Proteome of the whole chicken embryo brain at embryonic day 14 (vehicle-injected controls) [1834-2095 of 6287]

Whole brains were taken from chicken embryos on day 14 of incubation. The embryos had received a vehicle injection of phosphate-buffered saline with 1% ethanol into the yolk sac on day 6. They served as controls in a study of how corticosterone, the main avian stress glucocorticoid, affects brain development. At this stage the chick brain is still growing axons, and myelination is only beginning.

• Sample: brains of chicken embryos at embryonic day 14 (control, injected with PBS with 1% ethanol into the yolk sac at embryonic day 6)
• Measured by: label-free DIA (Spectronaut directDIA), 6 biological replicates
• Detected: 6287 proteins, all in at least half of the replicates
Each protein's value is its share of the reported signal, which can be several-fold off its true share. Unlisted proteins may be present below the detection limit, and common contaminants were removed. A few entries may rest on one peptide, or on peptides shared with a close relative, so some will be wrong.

rank	symbol	protein	amount (ppm)
1834	PAXBP1	PAX3 and PAX7 binding protein 1	76
1835	PPP6C	Serine/threonine-protein phosphatase	76
1836	CHD5	DNA helicase	76
1837	EXOC1	Exocyst complex component 1	76
1838	POLDIP3	DNA polymerase delta interacting protein 3	76
1839	PCLO	Piccolo presynaptic cytomatrix protein	76
1840	PDCD2	Programmed cell death 2	76
1841	UGGT1	UDP-glucose glycoprotein glucosyltransferase 1	76
1842	HOMER1	Homer scaffold protein 1	76
1843	MAP2K6	Mitogen-activated protein kinase kinase 6	76
1844	TCEA2	Transcription elongation factor	75
1845	DHCR7	7-dehydrocholesterol reductase	75
1846	CDC42BPB	non-specific serine/threonine protein kinase	75
1847	NFIA	Nuclear factor 1 A-type	75
1848	SH3GLB2	Endophilin-B2	75
1849	RAB12	RAB12, member RAS oncogene family	75
1850	ARL15	ADP ribosylation factor like GTPase 15	75
1851	LOC121111746	H1.10 linker histone	75
1852	SYNRG	Synergin gamma	75
1853	BCR	BCR activator of RhoGEF and GTPase	75
1854	TRAPPC5	Trafficking protein particle complex subunit 5	75
1855	SST	Somatostatin	75
1856	SRRM1	Serine/arginine repetitive matrix protein 1	75
1857	EPS8	Epidermal growth factor receptor pathway substrate 8	75
1858	FUBP3	Far upstream element binding protein 3	75
1859	ATAD3B	ATPase family AAA domain containing 3A	75
1860	AGPAT3	1-acylglycerol-3-phosphate O-acyltransferase 3	75
1861	MTX2	Metaxin 2	75
1862	CTSC	Dipeptidyl peptidase 1	75
1863	A0A8V0XCG4	StAR related lipid transfer domain containing 10	75
1864	UMPS	Uridine 5'-monophosphate synthase	75
1865	CORO7	Coronin	75
1866	RABL6	RAB, member RAS oncogene family like 6	74
1867	GBE1	1,4-alpha-glucan branching enzyme	74
1868	PYGL	Alpha-1,4 glucan phosphorylase	74
1869	WNK2	non-specific serine/threonine protein kinase	74
1870	SVIP	Small VCP interacting protein	74
1871	SACM1L	SAC1 suppressor of actin mutations 1-like (yeast)	74
1872	STAM	Signal transducing adaptor molecule	74
1873	UBE3A	Ubiquitin-protein ligase E3A	74
1874	ATG3	Ubiquitin-like-conjugating enzyme ATG3	74
1875	CR1	Complement C3b/C4b receptor 1 (Knops blood group)	74
1876	ADRM1	Adhesion regulating molecule 1	74
1877	INPP4A	phosphatidylinositol-3,4-bisphosphate 4-phosphatase	73
1878	NCSTN	Nicastrin	73
1879	VMO1	Vitelline membrane outer layer protein 1	73
1880	CNTNAP1	Contactin associated protein 1	73
1881	SMARCA4	SWI/SNF related, matrix associated, actin dependent regulator of chromatin, subfamily a, member 4	73
1882	HIKESHI	Protein Hikeshi	73
1883	TTC1	Tetratricopeptide repeat domain 1	73
1884	NDUFAB1	Acyl carrier protein	73
1885	GRM3	Metabotropic glutamate receptor 3	73
1886	LOC769000	Mothers against decapentaplegic homolog	73
1887	AFG3L2	AFG3 like matrix AAA peptidase subunit 2	73
1888	DPP10	Dipeptidyl peptidase like 10	73
1889	GCN1	GCN1 activator of EIF2AK4	73
1890	LOC121108659	Choline/carnitine acyltransferase domain-containing protein	73
1891	DESI1	Desumoylating isopeptidase 1	73
1892	TST	Thiosulfate sulfurtransferase	73
1893	TPPP	Tubulin polymerization promoting protein	73
1894	GCAT	Glycine C-acetyltransferase	73
1895	NUP133	Nucleoporin 133	73
1896	COMT	Catechol O-methyltransferase	73
1897	ELMO2	Engulfment and cell motility 2	73
1898	ADGRL3	Adhesion G protein-coupled receptor L3	73
1899	A0A8V0X119	rRNA 2'-O-methyltransferase fibrillarin	73
1900	ADPRS	ADP-ribosylhydrolase ARH3	73
1901	ABRACL	Costars family protein ABRACL	72
1902	RBM14	RNA binding motif protein 14	72
1903	PLXNB2	Plexin B2	72
1904	SART3	Spliceosome associated factor 3, U4/U6 recycling protein	72
1905	HM13	Histocompatibility minor 13	72
1906	OCIAD2	OCIA domain-containing protein 1	72
1907	GNG10	Guanine nucleotide-binding protein subunit gamma	72
1908	PMPCB	Peptidase, mitochondrial processing subunit beta	72
1909	GNASXL	GNAS complex locus	72
1910	PTPRA	protein-tyrosine-phosphatase	72
1911	DAZAP1	DAZ associated protein 1	72
1912	RALB	RAS like proto-oncogene B	72
1913	SPR	Sepiapterin reductase	72
1914	UBA3	NEDD8-activating enzyme E1 catalytic subunit	72
1915	SCAI	Protein SCAI	72
1916	EIF5A2	Eukaryotic translation initiation factor 5A-2	72
1917	KIFAP3	Kinesin associated protein 3	72
1918	TWF2	Twinfilin actin binding protein 2	72
1919	H2AFY	H2A histone family, member Y	72
1920	LRRC59	Leucine-rich repeat-containing protein 59	72
1921	IARS2	Isoleucine--tRNA ligase, mitochondrial	72
1922	ARHGAP35	Rho GTPase activating protein 35	71
1923	MVB12B	Multivesicular body subunit 12B	71
1924	LCP1	Lymphocyte cytosolic protein 1	71
1925	GRSF1	G-rich RNA sequence binding factor 1	71
1926	RANBP3	RAN binding protein 3	71
1927	LBR	Delta(14)-sterol reductase LBR	71
1928	APMAP	Adipocyte plasma membrane-associated protein	71
1929	RRM1	Ribonucleoside-diphosphate reductase	71
1930	AKAP5	A kinase-anchoring proteins AKAP-5 and AKAP-12 calmodulin (CaM)-binding domain-containing protein	71
1931	LGALS1B	16 kDa beta-galactoside-binding lectin	71
1932	PPP4R1	Protein phosphatase 4 regulatory subunit 1	71
1933	UFC1	Ubiquitin-fold modifier-conjugating enzyme 1	71
1934	NPLOC4	NPL4 homolog, ubiquitin recognition factor	71
1935	TUBG1	Tubulin gamma chain	71
1936	RLBP1	Retinaldehyde-binding protein 1	71
1937	PYCR1	Pyrroline-5-carboxylate reductase	71
1938	HINT3	Histidine triad nucleotide binding protein 3	71
1939	SSRP1	FACT complex subunit SSRP1	71
1940	ETFDH	Electron transfer flavoprotein-ubiquinone oxidoreductase	71
1941	YTHDF2	YTH domain-containing family protein	71
1942	FAM188A	Ubiquitin carboxyl-terminal hydrolase MINDY	71
1943	CPNE2	Copine 2	71
1944	EVI5L	Ecotropic viral integration site 5 like	71
1945	TOP1	DNA topoisomerase I	71
1946	CDS2	Phosphatidate cytidylyltransferase	70
1947	MAP1LC3B	Microtubule associated protein 1 light chain 3 beta	70
1948	ACSL4	Acyl-CoA synthetase long chain family member 4	70
1949	CSNK1A1	Casein kinase I isoform alpha	70
1950	LARP4B	La ribonucleoprotein 4B	70
1951	CHCHD4	Coiled-coil-helix-coiled-coil-helix domain containing 4	70
1952	SLC25A25	Solute carrier family 25 member 25	70
1953	CRYZ	Crystallin zeta	70
1954	EPB41	Protein 4.1	70
1955	CBX3	Chromobox 3	70
1956	PLBD2	Phospholipase B-like	70
1957	STUM	Stum, mechanosensory transduction mediator	70
1958	PUM1	Pumilio homolog 1	70
1959	GAD67	Glutamate decarboxylase 1	70
1960	ZRANB2	Zinc finger Ran-binding domain-containing protein 2	70
1961	CAMLG	Guided entry of tail-anchored proteins factor	70
1962	NOP56	NOP56 ribonucleoprotein	70
1963	RDH11	Retinol dehydrogenase 11	70
1964	DDI2	Uncharacterized protein	70
1965	ALDH1A2	Retinal dehydrogenase 2	70
1966	OGFOD1	Prolyl 3-hydroxylase OGFOD1	70
1967	EIF2B4	Eukaryotic translation initiation factor 2B subunit delta	70
1968	TMED2	Transmembrane p24 trafficking protein 2	70
1969	TRIM9	RING-type E3 ubiquitin transferase	69
1970	TP53BP1	Tumor protein p53 binding protein 1	69
1971	SMARCC2	SWI/SNF related, matrix associated, actin dependent regulator of chromatin subfamily c member 2	69
1972	CCDC88A	Coiled-coil domain containing 88A	69
1973	NR2F2	COUP transcription factor 2	69
1974	LOC121108947	Acyl-CoA dehydrogenase medium chain	69
1975	ACBD3	Acyl-CoA binding domain containing 3	69
1976	ITPA	Inosine triphosphate pyrophosphatase	69
1977	BAIAP2L1	BAI1 associated protein 2 like 1	69
1978	MEMO1	Protein MEMO1	69
1979	SPAG9	Sperm associated antigen 9	69
1980	ITSN1	Intersectin 1	69
1981	MADD	MAP kinase-activating death domain protein	69
1982	TPR	Nucleoprotein TPR	69
1983	NIT2	Nitrilase family member 2	69
1984	IGFBP7	Insulin like growth factor binding protein 7	69
1985	IER3IP1	Immediate early response 3-interacting protein 1	69
1986	TRAPPC2L	Trafficking protein particle complex subunit 2-like protein	69
1987	PLP1	Myelin proteolipid protein	69
1988	SBDS	Ribosome maturation protein SBDS	69
1989	CTSZ	cathepsin X	69
1990	TRAPPC6A	Trafficking protein particle complex 6A	69
1991	LSS	Terpene cyclase/mutase family member	68
1992	KIF1A	Kinesin family member 1A	68
1993	COMTD1	Catechol-O-methyltransferase domain containing 1	68
1994	LYSMD2	LysM domain containing 2	68
1995	PLG	Plasminogen	68
1996	HSBP1	Heat shock factor binding protein 1	68
1997	GATAD2B	GATA zinc finger domain containing 2B	68
1998	NFS1	cysteine desulfurase	68
1999	STUB1	E3 ubiquitin-protein ligase CHIP	68
2000	S1PR2	Sphingosine-1-phosphate receptor 2	68
2001	DYL1	Dynein light chain	68
2002	XPR1	Xenotropic and polytropic retrovirus receptor 1	68
2003	SRSF10	Serine/arginine-rich splicing factor 10	68
2004	ECI2	Enoyl-CoA delta isomerase 2	68
2005	MACROD2	Macro domain-containing protein	68
2006	CPT2	Carnitine palmitoyltransferase 2	68
2007	C11orf54	C11orf54 homolog	68
2008	CPOX	coproporphyrinogen oxidase	67
2009	UBAP2	Ubiquitin associated protein 2	67
2010	HPRT1	Hypoxanthine-guanine phosphoribosyltransferase	67
2011	PITPNA	Phosphatidylinositol transfer protein alpha	67
2012	ZMYM4	Zinc finger MYM-type containing 4	67
2013	THUMPD3	THUMP domain containing 3	67
2014	PDDC1	Parkinson disease 7 domain containing 1	67
2015	PEX5	Peroxisomal biosis factor 5	67
2016	ZYX	Zyxin	67
2017	HMG20A	High mobility group protein 20A	67
2018	LOC426193	Tetratricopeptide repeat protein 38	67
2019	A0A8V0YNQ4	HMA domain-containing protein	67
2020	MAPK8	Stress-activated protein kinase JNK	67
2021	MTMR9	Myotubularin related protein 9	67
2022	PFDN4	Prefoldin subunit 4	67
2023	RNF123	RING-type E3 ubiquitin transferase	67
2024	RPH3A	Rabphilin 3A	67
2025	NDUFS6	NADH dehydrogenase [ubiquinone] iron-sulfur protein 6, mitochondrial	67
2026	POGLUT1	Protein O-glucosyltransferase 1	67
2027	KIDINS220	Kinase D interacting substrate 220	67
2028	DIP2C	Disco interacting protein 2 homolog C	67
2029	PLIN4	Perilipin	67
2030	FGB	Fibrinogen beta chain	67
2031	USP15	Ubiquitin carboxyl-terminal hydrolase	67
2032	CERS1	Ceramide synthase 1	67
2033	PPIH	Peptidyl-prolyl cis-trans isomerase	67
2034	TTLL12	Tubulin tyrosine ligase like 12	67
2035	LSM7	LSM7 homolog, U6 small nuclear RNA and mRNA degradation associated	67
2036	TTL	Tubulin tyrosine ligase	66
2037	SAFB2	Scaffold attachment factor B1	66
2038	PIP5K1C	Phosphatidylinositol-4-phosphate 5-kinase, type I, gamma	66
2039	ACAA1	Acetyl-CoA acyltransferase 1	66
2040	VAMP4	Vesicle associated membrane protein 4	66
2041	LGALSL	Galectin-related protein	66
2042	LOC395611	glutathione transferase	66
2043	PLXNB3	Plexin B3	66
2044	NUMB	Protein numb homolog	66
2045	SNRPC	U1 small nuclear ribonucleoprotein C	66
2046	WDR5B	WD repeat domain 5B	66
2047	NEDD4L	HECT-type E3 ubiquitin transferase	66
2048	A0A8V0X2U1	RRM domain-containing protein	66
2049	DUSP5	Dual specificity protein phosphatase	66
2050	FADD	Fas associated via death domain	66
2051	AGAP1	ArfGAP with GTPase domain, ankyrin repeat and PH domain 1	66
2052	PLCXD3	Phosphatidylinositol specific phospholipase C X domain containing 3	66
2053	WBP2NL	WBP2 N-terminal like	66
2054	ACBD6	Acyl-CoA binding domain containing 6	66
2055	PCDH17	Protocadherin 17	65
2056	MTHFD1L	formate--tetrahydrofolate ligase	65
2057	DNMT3A	DNA (cytosine-5-)-methyltransferase	65
2058	NCKIPSD	NCK interacting protein with SH3 domain	65
2059	A0A8V0X675	Uncharacterized protein	65
2060	HIBCH	3-hydroxyisobutyryl-CoA hydrolase, mitochondrial	65
2061	LSM6	LSM6 homolog, U6 small nuclear RNA and mRNA degradation associated	65
2062	DHX30	RNA helicase	65
2063	NECTIN1	Nectin cell adhesion molecule 1	65
2064	PTBP2	Polypyrimidine tract binding protein 2	65
2065	AGT	Angiotensinogen	65
2066	TBC1D15	TBC1 domain family member 15	65
2067	IDH3B	Isocitrate dehydrogenase	65
2068	PSMD10	Proteasome 26S subunit, non-ATPase 10	65
2069	HNRNPLL	Heteroous nuclear ribonucleoprotein L like	65
2070	ILVBL	2-hydroxyacyl-CoA lyase 2	65
2071	LOC121108097	RNA helicase	65
2072	FAM219A	Family with sequence similarity 219 member A	64
2073	C26H6ORF125	Ubiquinol-cytochrome-c reductase complex assembly factor 2	64
2074	EXOC3	Exocyst complex component 3	64
2075	GTPBP1	GTP binding protein 1	64
2076	ZWILCH	Protein zwilch	64
2077	KCTD8	Potassium channel tetramerization domain containing 8	64
2078	RPEL1	Ribulose-phosphate 3-epimerase	64
2079	EPHB2	Ephrin type-B receptor 2	64
2080	FLII	FLII, actin remodeling protein	64
2081	MVK	Mevalonate kinase	64
2082	RAB5B	Ras-related protein Rab-5B	64
2083	CTNNBL1	Catenin beta like 1	64
2084	PRRC1	Protein PRRC1	64
2085	CZIB	CXXC motif containing zinc binding protein	64
2086	ROGDI	Protein rogdi homolog	64
2087	CDC2L1	Cell division cycle 2-like 1 (PITSLRE proteins)	64
2088	BPNT1	3'(2'), 5'-bisphosphate nucleotidase 1	64
2089	IVD	Isovaleryl-CoA dehydrogenase, mitochondrial	64
2090	SNRNP40	Small nuclear ribonucleoprotein U5 subunit 40	64
2091	POLR2C	RNA polymerase II subunit C	64
2092	ATG7	Ubiquitin-like modifier-activating enzyme ATG7	64
2093	DHDH	Gfo/Idh/MocA-like oxidoreductase N-terminal domain-containing protein	64
2094	FDXR	NADPH:adrenodoxin oxidoreductase, mitochondrial	64
2095	CDC42BPA	non-specific serine/threonine protein kinase	63